**PP_4905 (Motility protein, MotA family) in Pseudomonas putida [Q88DC2]**

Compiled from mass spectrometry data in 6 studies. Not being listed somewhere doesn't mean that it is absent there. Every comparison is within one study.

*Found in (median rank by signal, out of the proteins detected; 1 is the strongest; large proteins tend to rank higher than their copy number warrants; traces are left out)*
• cultured cells | #1200 of 1900 (5 studies, 1100 to 1300)

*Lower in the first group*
• gacA deletion vs parent strain, in engineered Pseudomonas putida KT2440 strain 2162 cells: 2.1× (n=4)
• evolved strain LSM1 vs parental strain JE3692, both in glucose minimal medium, in cells of engineered Pseudomonas putida KT2440 strains: quantified only in Parental glucose (n=4)
• 1 g/L isoprenol vs no isoprenol, in Pseudomonas putida KT2440 carrying an empty vector: 5× (n=4)
• 48 h vs 8 h in deepwell plates, in Pseudomonas putida KT2440 engineered strain 2595: 2.4× (n=3)